## Gill proteome of Mozambique tilapia at 85 g/kg salinity compared with freshwater

Mozambique tilapia (Oreochromis mossambicus) were moved from freshwater to 85 g/kg salinity, well above seawater. Their whole gills were compared with those of freshwater fish handled the same way. To survive in such water, the gill must switch from taking up salt to secreting it, and its cells accumulate osmolytes such as myo-inositol.

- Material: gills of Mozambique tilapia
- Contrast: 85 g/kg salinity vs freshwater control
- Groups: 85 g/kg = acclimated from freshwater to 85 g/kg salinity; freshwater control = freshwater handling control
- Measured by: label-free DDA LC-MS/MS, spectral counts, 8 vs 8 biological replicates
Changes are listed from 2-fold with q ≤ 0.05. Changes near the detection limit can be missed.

Of 1139 proteins tested, 46 were higher and 23 lower in “85 g/kg” than in “freshwater control”.

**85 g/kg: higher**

| Gene or accession | Description | Factor | Consistent replicates |
| --- | --- | --- | --- |
| XP_003451972.1 | phosphoglycerate mutase 1 | 17x | 8/8 |
| XP_005461636.1 | NAD(P) transhydrogenase, mitochondrial | 9.7x | 8/8 |
| XP_019203727.1 | ATP-dependent 6-phosphofructokinase, platelet type isoform X3 | 8.6x | 8/8 |
| XP_003457378.1 | NADH dehydrogenase [ubiquinone] 1 alpha subcomplex subunit 10, mitochondrial | 6.1x | 8/8 |
| XP_003444862.1 | ATP synthase F(0) complex subunit B1, mitochondrial | 6x | 8/8 |
| XP_003450637.1 | perlucin-like protein | 5.4x | 8/8 |
| XP_003443735.1 | succinate dehydrogenase [ubiquinone] flavoprotein subunit, mitochondrial | 5.4x | 8/8 |
| XP_003441865.1 | voltage-dependent anion-selective channel protein 2 | 5.2x | 8/8 |
| XP_013121478.1 | MICOS complex subunit MIC60 isoform X3 | 5.2x | 8/8 |
| XP_003455932.1 | NADH-ubiquinone oxidoreductase 75 kDa subunit, mitochondrial | 4.8x | 8/8 |
| XP_003437607.1 | cytochrome c oxidase subunit 5A, mitochondrial | 4.5x | 8/8 |
| XP_003454252.1 | succinate--CoA ligase | 4.4x | 8/8 |
| XP_003456712.2 | propionyl-CoA carboxylase alpha chain, mitochondrial isoform X2 | 4.2x | 8/8 |
| XP_003442927.1 | propionyl-CoA carboxylase beta chain, mitochondrial | 4x | 8/8 |
| XP_003458925.1 | very long-chain specific acyl-CoA dehydrogenase, mitochondrial | 3.9x | 8/8 |
| XP_005460136.2 | 2-oxoglutarate dehydrogenase, mitochondrial | 3.9x | 8/8 |
| XP_003438945.1 | citrate synthase, mitochondrial | 3.5x | 8/8 |
| XP_005469277.2 | branched-chain-amino-acid aminotransferase, cytosolic | 3.5x | 8/8 |
| XP_003455220.1 | ATP synthase subunit O, mitochondrial | 3.4x | 8/8 |
| XP_005449792.1 | methylmalonate-semialdehyde dehydrogenase [acylating], mitochondrial | 3.2x | 8/8 |
| XP_003449855.1 | acetyl-CoA acetyltransferase, mitochondrial | 3.2x | 8/8 |
| XP_003439886.2 | fumarate hydratase, mitochondrial | 3x | 8/8 |
| XP_003446886.1 | pyruvate dehydrogenase E1 component subunit alpha, mitochondrial | 2.9x | 8/8 |
| XP_003442717.1 | cytochrome b-c1 complex subunit 1, mitochondrial | 2.8x | 8/8 |
| XP_003443909.1 | sulfide:quinone oxidoreductase, mitochondrial | 2.8x | 8/8 |
| XP_003459471.1 | stress-70 protein, mitochondrial | 2.8x | 8/8 |
| XP_003442945.1 | trifunctional enzyme subunit alpha, mitochondrial | 2.8x | 8/8 |
| XP_003437702.2 | pyruvate kinase PKM isoform X1 | 2.8x | 8/8 |
| XP_003455876.1 | phosphoglycerate mutase 1 | 2.8x | 8/8 |
| XP_003446128.1 | succinyl-CoA:3-ketoacid coenzyme A transferase 1, mitochondrial | 2.7x | 8/8 |
| XP_003446303.1 | trifunctional enzyme subunit beta, mitochondrial | 2.7x | 8/8 |
| XP_003456322.1 | 60 kDa heat shock protein, mitochondrial | 2.6x | 8/8 |
| XP_003442303.1 | aspartate aminotransferase, mitochondrial | 2.6x | 8/8 |
| NP_001266612.1 | myoglobin | 2.5x | 8/8 |
| XP_003442910.1 | glycogen phosphorylase, liver form | 2.5x | 8/8 |
| XP_003438780.1 | cytochrome b-c1 complex subunit 2, mitochondrial isoform X2 | 2.5x | 8/8 |
| XP_005472242.1 | complement factor B | 2.3x | 8/8 |
| XP_003449549.1 | succinate--CoA ligase | 2.3x | 8/8 |
| XP_003453119.1 | dihydrolipoyllysine-residue succinyltransferase component of 2-oxoglutarate dehydrogenase complex, mitochondrial | 2.2x | 8/8 |
| XP_003455222.1 | gastrotropin | 2.2x | 8/8 |
| XP_003439905.1 | ATP synthase subunit delta, mitochondrial | 2.2x | 8/8 |
| XP_003446598.2 | sodium/potassium-transporting ATPase subunit alpha-1-like isoform X1 | 2.1x | 8/8 |
| XP_003442292.1 | cytochrome c oxidase subunit 4 isoform 1, mitochondrial | 2.1x | 8/8 |
| XP_003451499.1 | phosphoglycerate kinase 1 | 2.1x | 8/8 |

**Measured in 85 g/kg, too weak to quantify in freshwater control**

| Id | Protein name | Replicates detected |
| --- | --- | --- |
| XP_003439514.1 | solute carrier family 12 member 2 isoform X1 | 8/8 |
| XP_005449080.1 | inositol monophosphatase 1 isoform X1 | 8/8 |

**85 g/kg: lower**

| Id | Protein name | Factor | Consistent replicates |
| --- | --- | --- | --- |
| XP_019220227.1 | uncharacterized protein LOC100699110 isoform X1 | 13x | 8/8 |
| XP_003450745.1 |  | 9.8x | 8/8 |
| XP_003444080.1 | protein NDRG1 isoform X1 | 6.6x | 8/8 |
| XP_003459856.1 | anterior gradient protein 2 homolog | 5x | 8/8 |
| XP_005452412.1 | sodium/potassium-transporting ATPase subunit alpha-1 isoform X4 | 4.9x | 8/8 |
| XP_003442496.1 |  | 4.7x | 8/8 |
| XP_019204553.1 | collagen alpha-1(XII) chain isoform X2 | 3.7x | 8/8 |
| XP_003454037.1 | sarcoplasmic/endoplasmic reticulum calcium ATPase 1 isoform X1 | 3.5x | 8/8 |
| XP_005467602.1 | neutral alpha-glucosidase AB isoform X3 | 3.3x | 8/8 |
| XP_019206973.1 | sodium/potassium-transporting ATPase subunit alpha-1 isoform X2 | 2.6x | 8/8 |
| XP_013124055.1 | von Willebrand factor isoform X1 | 2.6x | 8/8 |
| NP_001269818.1 | collagen alpha-1(I) chain-like precursor | 2.5x | 8/8 |
| NP_001266373.1 | collagen alpha-1(I) chain precursor | 2.4x | 8/8 |
| XP_003440692.1 | heat shock protein HSP 90-alpha | 2.4x | 8/8 |
| NP_001269826.1 | collagen alpha-2(I) chain precursor | 2.4x | 8/8 |
| XP_003453824.1 | keratin, type I cytoskeletal 20 | 2.3x | 8/8 |
| XP_003452717.1 | glutamine--fructose-6-phosphate aminotransferase [isomerizing] 1 | 2.3x | 8/8 |
| XP_005462494.1 | coatomer subunit delta | 2.3x | 8/8 |
| XP_003439355.1 | proteasome activator complex subunit 2 | 2.1x | 8/8 |
| XP_003458127.1 | actin-related protein 2/3 complex subunit 2 | 2.1x | 7/8 |
| XP_019208299.2 | collagen alpha-3(VI) chain | 2.1x | 7/8 |
| XP_003438501.2 | histone H1.0-B | 2x | 8/8 |

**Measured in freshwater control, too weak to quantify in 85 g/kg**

| Gene or accession | Description | Replicates detected |
| --- | --- | --- |
| XP_013132431.1 | IgGFc-binding protein | 8/8 |

Mitochondrial energy metabolism dominates the increases: complex I and II subunits, ATP synthase, citric acid cycle enzymes and propionyl-CoA carboxylase, alongside glycolytic phosphoglycerate mutase and phosphofructokinase. NKCC1 and inositol monophosphatase 1 were detected only in salt-acclimated gills. Several collagens, von Willebrand factor and two sodium/potassium-ATPase alpha-1 isoforms decrease.